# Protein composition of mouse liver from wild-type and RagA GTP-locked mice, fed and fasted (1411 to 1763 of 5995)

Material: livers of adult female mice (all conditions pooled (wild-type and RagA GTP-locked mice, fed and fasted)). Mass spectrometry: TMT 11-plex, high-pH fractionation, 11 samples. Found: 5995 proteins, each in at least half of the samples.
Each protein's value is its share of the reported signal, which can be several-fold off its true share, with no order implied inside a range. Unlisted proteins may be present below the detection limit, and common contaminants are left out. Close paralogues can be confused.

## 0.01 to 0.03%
Gene,Accession,Protein name
Aars2,Q14CH7,"Alanine--tRNA ligase, mitochondrial"
Abca1,P41233,Phospholipid-transporting ATPase ABCA1
Abca8b,Q8K440,ABC-type organic anion transporter ABCA8B
Abhd11,Q8K4F5,sn-1-specific diacylglycerol lipase ABHD11
Acaa1a,Q921H8,"3-ketoacyl-CoA thiolase A, peroxisomal"
Acot13,Q9CQR4,Acyl-coenzyme A thioesterase 13
Acox1,Q9R0H0,Peroxisomal acyl-coenzyme A oxidase 1
Acox3,Q9EPL9,Peroxisomal acyl-coenzyme A oxidase 3
Afg1l,Q3V384,AFG1-like ATPase
Afm,O89020,Afamin
Akap1,O08715,"A-kinase anchor protein 1, mitochondrial"
Akr1b1,P45376,Aldo-keto reductase family 1 member B1
Akt2,Q60823,RAC-beta serine/threonine-protein kinase
Aldh16a1,Q571I9,Aldehyde dehydrogenase family 16 member A1
Ampd2,Q9DBT5,AMP deaminase 2
Amy2a5,P00688,Pancreatic alpha-amylase 2a5
Anp32a,O35381,Acidic leucine-rich nuclear phosphoprotein 32 family member A
Anxa1,P10107,Annexin A1
Ap3d1,O54774,AP-3 complex subunit delta-1
Apex1,P28352,DNA repair nuclease/redox regulator APEX1
Apip,Q9WVQ5,Methylthioribulose-1-phosphate dehydratase
Apoa5,Q8C7G5,Apolipoprotein A-V
Apool,Q78IK4,MICOS complex subunit Mic27
Arf6,P62331,ADP-ribosylation factor 6
Arhgap35,Q91YM2,Rho GTPase-activating protein 35
Arhgap5,P97393,Rho GTPase-activating protein 5
Arhgef1,Q61210,Rho guanine nucleotide exchange factor 1
Arpc3,Q9JM76,Actin-related protein 2/3 complex subunit 3
Asgr1,P34927,Asialoglycoprotein receptor 1
Aspg,A0JNU3,60 kDa lysophospholipase
Atg16l1,Q8C0J2,Autophagy-related protein 16-1
Atp5mf,P56135,"ATP synthase F(0) complex subunit f, mitochondrial"
Atp6v0a1,Q9Z1G4,V-type proton ATPase 116 kDa subunit a 1
Atp6v0d1,P51863,V-type proton ATPase subunit d 1
Atp6v1c1,Q9Z1G3,V-type proton ATPase subunit C 1
Atp6v1h,Q8BVE3,V-type proton ATPase subunit H
Atrx,Q61687,Transcriptional regulator ATRX
Auh,Q9JLZ3,"Methylglutaconyl-CoA hydratase, mitochondrial"
Bag6,Q9Z1R2,Large proline-rich protein BAG6
Bcl2l13,P59017,Bcl-2-like protein 13
Bin1,O08539,Myc box-dependent-interacting protein 1
Btf3,Q64152,Transcription factor BTF3
Cad,B2RQC6,Multifunctional protein CAD
Cask,O70589,Peripheral plasma membrane protein CASK
Casp3,P70677,Caspase-3
Ccdc25,Q78PG9,Coiled-coil domain-containing protein 25
Cdc5l,Q6A068,Cell division cycle 5-like protein
Cdk5rap3,Q99LM2,CDK5 regulatory subunit-associated protein 3
Cenpv,Q9CXS4,Centromere protein V
Ces3a,Q63880,Carboxylesterase 3A
Chordc1,Q9D1P4,Cysteine and histidine-rich domain-containing protein 1
Clec4f,P70194,C-type lectin domain family 4 member F
Clic1,Q9Z1Q5,Chloride intracellular channel protein 1
Clu,Q06890,Clusterin
Cog2,Q921L5,Conserved oligomeric Golgi complex subunit 2
Col6a2,Q02788,Collagen alpha-2(VI) chain
Cops6,O88545,COP9 signalosome complex subunit 6
Coq5,Q9CXI0,"2-methoxy-6-polyprenyl-1,4-benzoquinol methylase, mitochondrial"
Cox6b1,P56391,Cytochrome c oxidase subunit 6B1
Cpne3,Q8BT60,Copine-3
Cpsf1,Q9EPU4,Cleavage and polyadenylation specificity factor subunit 1
Cpsf6,Q6NVF9,Cleavage and polyadenylation specificity factor subunit 6
Crkl,P47941,Crk-like protein
Csk,P41241,Tyrosine-protein kinase CSK
Ctif,Q6PEE2,CBP80/20-dependent translation initiation factor
Ctr9,Q62018,RNA polymerase-associated protein CTR9 homolog
Cyp4f14,Q9EP75,Leukotriene-B4 omega-hydroxylase 3
Czib,Q8BHG2,CXXC motif containing zinc binding protein
Daam1,Q8BPM0,Disheveled-associated activator of morphogenesis 1
Dazap1,Q9JII5,DAZ-associated protein 1
Dbnl,Q62418,Drebrin-like protein
Ddx39b,Q9Z1N5,Spliceosome RNA helicase Ddx39b
Ddx42,Q810A7,ATP-dependent RNA helicase DDX42
Ddx6,P54823,Probable ATP-dependent RNA helicase DDX6
Dek,Q7TNV0,Protein DEK
Deptor,Q570Y9,DEP domain-containing mTOR-interacting protein
Dhcr24,Q8VCH6,Delta(24)-sterol reductase
Dhx29,Q6PGC1,ATP-dependent RNA helicase DHX29
Dpp7,Q9ET22,Dipeptidyl peptidase 2
Dpp9,Q8BVG4,Dipeptidyl peptidase 9
Dync1i2,O88487,Cytoplasmic dynein 1 intermediate chain 2
Dysf,Q9ESD7,Dysferlin
Ece1,Q4PZA2,Endothelin-converting enzyme 1
Efhd2,Q9D8Y0,EF-hand domain-containing protein D2
Eif3g,Q9Z1D1,Eukaryotic translation initiation factor 3 subunit G
Eif3m,Q99JX4,Eukaryotic translation initiation factor 3 subunit M
Emc2,Q9CRD2,ER membrane protein complex subunit 2
Eml4,Q3UMY5,Echinoderm microtubule-associated protein-like 4
Erbin,Q80TH2,Erbin
Ero1a,Q8R180,ERO1-like protein alpha
Ethe1,Q9DCM0,"Persulfide dioxygenase ETHE1, mitochondrial"
Exoc2,Q9D4H1,Exocyst complex component 2
Ezr,P26040,Ezrin
Fahd2a,Q3TC72,"Oxaloacetate tautomerase Fahd2a, mitochondrial"
Fbl,P35550,rRNA 2'-O-methyltransferase fibrillarin
Fis1,Q9CQ92,Mitochondrial fission 1 protein
Fkbp15,Q6P9Q6,FK506-binding protein 15
Fmo2,Q8K2I3,Dimethylaniline monooxygenase [N-oxide-forming] 2
Fn3krp,Q8K274,Ketosamine-3-kinase
Fndc3a,Q8BX90,Fibronectin type-III domain-containing protein 3A
Gale,Q8R059,UDP-glucose 4-epimerase
Galnt2,Q6PB93,Polypeptide N-acetylgalactosaminyltransferase 2
Galt,Q03249,Galactose-1-phosphate uridylyltransferase
Gas2,P11862,Growth arrest-specific protein 2
Gba1,P17439,Lysosomal acid glucosylceramidase
Gch1,Q05915,GTP cyclohydrolase 1
Gclm,O09172,Glutamate--cysteine ligase regulatory subunit
Gda,Q9R111,Guanine deaminase
Get3,O54984,ATPase GET3
Gfm2,Q8R2Q4,"Ribosome-releasing factor 2, mitochondrial"
Ggcx,Q9QYC7,Vitamin K-dependent gamma-carboxylase
Gimap4,Q99JY3,GTPase IMAP family member 4
Gna13,P27601,Guanine nucleotide-binding protein subunit alpha-13
Gnai2/Gnai1,P08752,Guanine nucleotide-binding protein G(i) subunit alpha-2
Golga3,P55937,Golgin subfamily A member 3
Gpat3,Q8C0N2,Glycerol-3-phosphate acyltransferase 3
Grb2,Q60631,Growth factor receptor-bound protein 2
Gripap1,Q8VD04,GRIP1-associated protein 1
Gsr,P47791,"Glutathione reductase, mitochondrial"
Gstm5,P48774,Glutathione S-transferase Mu 5
H1-4,P43274,Histone H1.4
Hao2,Q9NYQ2,2-Hydroxyacid oxidase 2
Hdhd2,Q3UGR5,Haloacid dehalogenase-like hydrolase domain-containing protein 2
Hexa,P29416,Beta-hexosaminidase subunit alpha
Hgs,Q99LI8,Hepatocyte growth factor-regulated tyrosine kinase substrate
Hip1r,Q9JKY5,Huntingtin-interacting protein 1-related protein
Hk1,P17710,Hexokinase-1
Hnrnpa0,Q9CX86,Heterogeneous nuclear ribonucleoprotein A0
Hnrnpa1,P49312,Heterogeneous nuclear ribonucleoprotein A1
Hnrnpdl,Q9Z130,Heterogeneous nuclear ribonucleoprotein D-like
Hnrnpll,Q921F4,Heterogeneous nuclear ribonucleoprotein L-like
Hprt1,P00493,Hypoxanthine-guanine phosphoribosyltransferase
Hrg,Q9ESB3,Histidine-rich glycoprotein
Hsd17b6,Q9R092,17-beta-hydroxysteroid dehydrogenase type 6
Hspb1,P14602,Heat shock protein beta-1
Htatsf1,Q8BGC0,17S U2 SnRNP complex component HTATSF1
Idh3g,P70404,"Isocitrate dehydrogenase [NAD] subunit gamma 1, mitochondrial"
Idnk,Q8R0J8,Probable gluconokinase
Ifih1,Q8R5F7,Interferon-induced helicase C domain-containing protein 1
Ifit1,Q64282,Antiviral innate immune response effector IFIT1
Ighg2b,P01867,Immunoglobulin heavy constant gamma 2B
Ik,Q9Z1M8,Protein Red
Impa1,O55023,Inositol monophosphatase 1
Ipo7,Q9EPL8,Importin-7
Itga5,P11688,Integrin alpha-5
Itsn2,Q9Z0R6,Intersectin-2
Kif21a,Q9QXL2,Kinesin-like protein KIF21A
Klkb1,P26262,Plasma kallikrein
Krt19,P19001,"Keratin, type I cytoskeletal 19"
Lamc1,P02468,Laminin subunit gamma-1
Larp4b,Q6A0A2,La-related protein 4B
Lars2,Q8VDC0,"Probable leucine--tRNA ligase, mitochondrial"
Ldlr,P35951,Low-density lipoprotein receptor
Lgals8,Q9JL15,Galectin-8
Lss,Q8BLN5,Lanosterol synthase
Lum,P51885,Lumican
Magoh/Magohb,P61327,Protein mago nashi homolog
Man2b2,O54782,Epididymis-specific alpha-mannosidase
Manf,Q9CXI5,Mesencephalic astrocyte-derived neurotrophic factor
Map2k4,P47809,Dual specificity mitogen-activated protein kinase kinase 4
Mapre1,Q61166,Microtubule-associated protein RP/EB family member 1
Mat2a,Q3THS6,S-adenosylmethionine synthase isoform type-2
Mbl2,P41317,Mannose-binding protein C
Mcu,Q3UMR5,"Calcium uniporter protein, mitochondrial"
Mecp2,Q9Z2D6,Methyl-CpG-binding protein 2
Memo1,Q91VH6,Protein MEMO1
Micos13,Q8R404,MICOS complex subunit MIC13
Mlec,Q6ZQI3,Malectin
Mmaa,Q8C7H1,"Methylmalonic aciduria type A homolog, mitochondrial"
Mocos,Q14CH1,Molybdenum cofactor sulfurase
Mocs1,Q5RKZ7,Molybdenum cofactor biosynthesis protein 1
Mospd2,Q9CWP6,Motile sperm domain-containing protein 2
Mpc2,Q9D023,Mitochondrial pyruvate carrier 2
Mpp1,P70290,55 kDa erythrocyte membrane protein
Mri1,Q9CQT1,Methylthioribose-1-phosphate isomerase
Mrpl11,Q9CQF0,Large ribosomal subunit protein uL11m
Mrpl39,Q9JKF7,Large ribosomal subunit protein mL39
Mrps31,Q61733,Small ribosomal subunit protein mS31
Mrps5,Q99N87,Small ribosomal subunit protein uS5m
Mrrf,Q9D6S7,"Ribosome-recycling factor, mitochondrial"
Mtch2,Q791V5,Mitochondrial carrier homolog 2
Mthfs,Q9D110,5-formyltetrahydrofolate cyclo-ligase
Mtnd5,P03921,NADH-ubiquinone oxidoreductase chain 5
Mtx1,P47802,Metaxin-1
Mug2,P28666,Murinoglobulin-2
Mvk,Q9R008,Mevalonate kinase
Myh11,O08638,Myosin-11
Naa16,Q9DBB4,"N-alpha-acetyltransferase 16, NatA auxiliary subunit"
Naca,P70670,"Nascent polypeptide-associated complex subunit alpha, muscle-specific form"
Nans,Q99J77,N-acetylneuraminate-9-phosphate synthase
Nat10,Q8K224,RNA cytidine acetyltransferase
Ndufaf1,Q9CWX2,"Complex I intermediate-associated protein 30, mitochondrial"
Ndufb5,Q9CQH3,"NADH dehydrogenase [ubiquinone] 1 beta subcomplex subunit 5, mitochondrial"
Ndufb8,Q9D6J5,"NADH dehydrogenase [ubiquinone] 1 beta subcomplex subunit 8, mitochondrial"
Ndufc2,Q9CQ54,NADH dehydrogenase [ubiquinone] 1 subunit C2
Ndufs7,Q9DC70,"NADH dehydrogenase [ubiquinone] iron-sulfur protein 7, mitochondrial"
Nmi,O35309,N-myc-interactor
Nmt1,O70310,Glycylpeptide N-tetradecanoyltransferase 1
Nop58,Q6DFW4,Nucleolar protein 58
Nqo1,Q64669,NAD(P)H dehydrogenase [quinone] 1
Nsun2,Q1HFZ0,RNA cytosine C(5)-methyltransferase NSUN2
Nudt19,P11930,Acyl-coenzyme A diphosphatase NUDT19
Nudt21,Q9CQF3,Cleavage and polyadenylation specificity factor subunit 5
Nufip2,Q5F2E7,FMR1-interacting protein NUFIP2
Nup155,Q99P88,Nuclear pore complex protein Nup155
Nup62,Q63850,Nuclear pore glycoprotein p62
Ogfr,Q99PG2,Opioid growth factor receptor
Ostf1,Q62422,Osteoclast-stimulating factor 1
Parp14,Q2EMV9,Protein mono-ADP-ribosyltransferase PARP14
Pcbp2,Q61990,Poly(rC)-binding protein 2
Pck2,Q8BH04,"Phosphoenolpyruvate carboxykinase [GTP], mitochondrial"
Pdap1,Q3UHX2,28 kDa heat- and acid-stable phosphoprotein
Pdcd11,Q6NS46,Protein RRP5 homolog
Pdk1,Q8BFP9,"[Pyruvate dehydrogenase (acetyl-transferring)] kinase isozyme 1, mitochondrial"
Pdk2,Q9JK42,"[Pyruvate dehydrogenase (acetyl-transferring)] kinase isozyme 2, mitochondrial"
Pds5a,Q6A026,Sister chromatid cohesion protein PDS5 homolog A
Pds5b,Q4VA53,Sister chromatid cohesion protein PDS5 homolog B
Pex3,Q9QXY9,Peroxisomal biogenesis factor 3
Pgap1,Q3UUQ7,GPI inositol-deacylase
Pgm3,Q9CYR6,Phosphoacetylglucosamine mutase
Pgp,Q8CHP8,Glycerol-3-phosphate phosphatase
Phyhd1,Q9DB26,Phytanoyl-CoA dioxygenase domain-containing protein 1
Pla2g12b,Q99P27,Group XIIB secretory phospholipase A2-like protein
Plxnb2,B2RXS4,Plexin-B2
Pml,Q60953,Protein PML
Polr2a,P08775,DNA-directed RNA polymerase II subunit RPB1
Polr2b,Q8CFI7,DNA-directed RNA polymerase II subunit RPB2
Ppip5k2,Q6ZQB6,Inositol hexakisphosphate and diphosphoinositol-pentakisphosphate kinase 2
Ppm1b,P36993,Protein phosphatase 1B
Ppp1r21,Q3TDD9,Protein phosphatase 1 regulatory subunit 21
Ppp6r3,Q922D4,Serine/threonine-protein phosphatase 6 regulatory subunit 3
Prdx4,O08807,Peroxiredoxin-4
Prelp,Q9JK53,Prolargin
Prkar2a,P12367,cAMP-dependent protein kinase type II-alpha regulatory subunit
Prrc2a,Q7TSC1,Protein PRRC2A
Psmb2,Q9R1P3,Proteasome subunit beta type-2
Psmd7,P26516,26S proteasome non-ATPase regulatory subunit 7
Psmd8,Q9CX56,26S proteasome non-ATPase regulatory subunit 8
Ptgr3,Q8BGC4,Prostaglandin reductase-3
Ptpa,P58389,Serine/threonine-protein phosphatase 2A activator
Ptprd,Q64487,Receptor-type tyrosine-protein phosphatase delta
Purb,O35295,Transcriptional regulator protein Pur-beta
Pxn,Q8VI36,Paxillin
Qprt,Q91X91,Nicotinate-nucleotide pyrophosphorylase [carboxylating]
Rab10,P61027,Ras-related protein Rab-10
Rabep1,O35551,Rab GTPase-binding effector protein 1
Raly,Q64012,RNA-binding protein Raly
Ranbp3,Q9CT10,Ran-binding protein 3
Rangap1,P46061,Ran GTPase-activating protein 1
Rbbp6,P97868,E3 ubiquitin-protein ligase RBBP6
Rbm10,Q99KG3,RNA-binding protein 10
Rbm12,Q8R4X3,RNA-binding protein 12
Rbm14,Q8C2Q3,RNA-binding protein 14
Rbm25,B2RY56,RNA-binding protein 25
Rcc1,Q8VE37,Regulator of chromosome condensation
Ripk1,Q60855,Receptor-interacting serine/threonine-protein kinase 1
Rock2,P70336,Rho-associated protein kinase 2
Rpa1,Q8VEE4,Replication protein A 70 kDa DNA-binding subunit
Rpl18,P35980,Large ribosomal subunit protein eL18
Rpl34,Q9D1R9,Large ribosomal subunit protein eL34
Rpl35,Q6ZWV7,Large ribosomal subunit protein uL29
Rpl35a,O55142,Large ribosomal subunit protein eL33
Rpl8,P62918,Large ribosomal subunit protein uL2
Rps7,P62082,Small ribosomal subunit protein eS7
Rsl1d1,Q8BVY0,Ribosomal L1 domain-containing protein 1
RTRAF,Q9CQE8,"RNA transcription, translation and transport factor protein"
Rufy3,Q9D394,Protein RUFY3
Ruvbl1,P60122,RuvB-like 1
Safb,D3YXK2,Scaffold attachment factor B1
Samd9l,Q69Z37,Sterile alpha motif domain-containing protein 9-like
Sart1,Q9Z315,U4/U6.U5 tri-snRNP-associated protein 1
Scarb2,O35114,Lysosome membrane protein 2
Scyl2,Q8CFE4,SCY1-like protein 2
Sec16b,Q91XT4,Protein transport protein Sec16B
Sec23b,Q9D662,Protein transport protein Sec23B
Serpina1a,P07758,Alpha-1-antitrypsin 1-1
Sf3a3,Q9D554,Splicing factor 3A subunit 3
Sfxn5,Q925N0,Sideroflexin-5
Skp1,Q9WTX5,S-phase kinase-associated protein 1
Slc25a23,Q6GQS1,Mitochondrial adenyl nucleotide antiporter SLC25A23
Slc26a1,P58735,Sulfate anion transporter 1
Slc2a2,P14246,"Solute carrier family 2, facilitated glucose transporter member 2"
Slc3a2,P10852,Amino acid transporter heavy chain SLC3A2
Slco1a4,Q9EP96,Solute carrier organic anion transporter family member 1A4
Smap2,Q7TN29,Stromal membrane-associated protein 2
Smarcc2,Q6PDG5,SWI/SNF complex subunit SMARCC2
Snrpa1,P57784,U2 small nuclear ribonucleoprotein A'
Snx6,Q6P8X1,Sorting nexin-6
Son,Q9QX47,Protein SON
Spg7,Q3ULF4,Mitochondrial inner membrane m-AAA protease component paraplegin
Spryd4,Q91WK1,SPRY domain-containing protein 4
Sptbn1,Q62261,"Spectrin beta chain, non-erythrocytic 1"
Srm,Q64674,Spermidine synthase
Srprb,P47758,Signal recognition particle receptor subunit beta
Srsf4,Q8VE97,Serine/arginine-rich splicing factor 4
Ssbp1,Q9CYR0,"Single-stranded DNA-binding protein, mitochondrial"
Ssr1,Q9CY50,Translocon-associated protein subunit alpha
Stab2,Q8R4U0,Stabilin-2
Stat6,P52633,Signal transducer and transcription activator 6
Stim1,P70302,Stromal interaction molecule 1
Sts,P50427,Steryl-sulfatase
Stx12,Q9ER00,Syntaxin-12
Sugt1,Q9CX34,Protein SGT1 homolog
Sult1b1,Q9QWG7,Sulfotransferase 1B1
Syap1,Q9D5V6,Synapse-associated protein 1
Taco1,Q8K0Z7,Translational activator of cytochrome c oxidase 1
Tbc1d15,Q9CXF4,TBC1 domain family member 15
Tbc1d8b,A3KGB4,TBC1 domain family member 8B
Tbc1d9b,Q5SVR0,TBC1 domain family member 9B
Tbrg4,Q91YM4,FAST kinase domain-containing protein 4
Tcof1,O08784,Treacle protein
Tfam,P40630,"Transcription factor A, mitochondrial"
Tgfbi,P82198,Transforming growth factor-beta-induced protein ig-h3
Thbs1,P35441,Thrombospondin-1
Timm17b,Q9Z0V7,Mitochondrial import inner membrane translocase subunit Tim17-B
Timm50,Q9D880,Mitochondrial import inner membrane translocase subunit TIM50
Tmed4,Q8R1V4,Transmembrane emp24 domain-containing protein 4
Tmed5,Q9CXE7,Transmembrane emp24 domain-containing protein 5
Tnpo1,Q8BFY9,Transportin-1
Tns2,Q8CGB6,Tensin-2
Tpd52l2,Q9CYZ2,Tumor protein D54
Tpp1,O89023,Tripeptidyl-peptidase 1
Trim25,Q61510,E3 ubiquitin/ISG15 ligase TRIM25
Trip12,G5E870,E3 ubiquitin-protein ligase TRIP12
Trnt1,Q8K1J6,"CCA tRNA nucleotidyltransferase 1, mitochondrial"
Tubb4b/Tubb4a,P68372,Tubulin beta-4B chain
Tubb5,P99024,Tubulin beta-5 chain
Uap1,Q91YN5,UDP-N-acetylhexosamine pyrophosphorylase
Uba6,Q8C7R4,Ubiquitin-like modifier-activating enzyme 6
Ube2n,P61089,Ubiquitin-conjugating enzyme E2 N
Ubtf,P25976,Nucleolar transcription factor 1
Uchl3/Uchl4,Q9JKB1,Ubiquitin carboxyl-terminal hydrolase isozyme L3
Ugp2,Q91ZJ5,UTP--glucose-1-phosphate uridylyltransferase
Ugt1a9/Ugt1a7,Q62452,UDP-glucuronosyltransferase 1A9
Uqcr10,Q8R1I1,Cytochrome b-c1 complex subunit 9
Usp19,Q3UJD6,Ubiquitin carboxyl-terminal hydrolase 19
Usp7,Q6A4J8,Ubiquitin carboxyl-terminal hydrolase 7
Vat1,Q62465,Synaptic vesicle membrane protein VAT-1 homolog
Vcpip1,Q8CDG3,Deubiquitinating protein VCPIP1
Vnn1,Q9Z0K8,Pantetheinase
Vps13a,Q5H8C4,Intermembrane lipid transfer protein VPS13A
Vps35l,Q8BWQ6,VPS35 endosomal protein-sorting factor-like
Wapl,Q65Z40,Wings apart-like protein homolog
Wars1,P32921,"Tryptophan--tRNA ligase, cytoplasmic"
Washc4,Q3UMB9,WASH complex subunit 4
Wdr11,Q8K1X1,WD repeat-containing protein 11
Wrnip1,Q91XU0,ATPase WRNIP1
Xpnpep3,B7ZMP1,Xaa-Pro aminopeptidase 3
Xrcc5,P27641,X-ray repair cross-complementing protein 5
Ykt6,Q9CQW1,Synaptobrevin homolog YKT6
Ywhaq,P68254,14-3-3 protein theta
Zc3h18,Q0P678,Zinc finger CCCH domain-containing protein 18
Zc3hav1,Q3UPF5,Zinc finger CCCH-type antiviral protein 1